Title: PA4354 – HTH arsR-type domain-containing protein in Pseudomonas aeruginosa

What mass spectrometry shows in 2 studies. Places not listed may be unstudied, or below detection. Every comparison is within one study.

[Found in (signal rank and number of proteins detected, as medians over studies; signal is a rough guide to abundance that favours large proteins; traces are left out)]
* cultured cells; no. 2900 of 4100 (1 study)

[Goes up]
* oxaborole-resistant mutant 5 vs wild type — Pseudomonas aeruginosa cultured in LB medium to early stationary phase — 5.1× (n=4)
* oxaborole-resistant mutant 7 vs wild type — Pseudomonas aeruginosa cultured in LB medium to early stationary phase — 5.3× (n=4)
* oxaborole-resistant mutant 10 vs wild type — Pseudomonas aeruginosa cultured in LB medium to early stationary phase — 2.2× (n=4)
* oxaborole-resistant mutant 11 vs wild type — Pseudomonas aeruginosa cultured in LB medium to early stationary phase — 4.3× (n=4)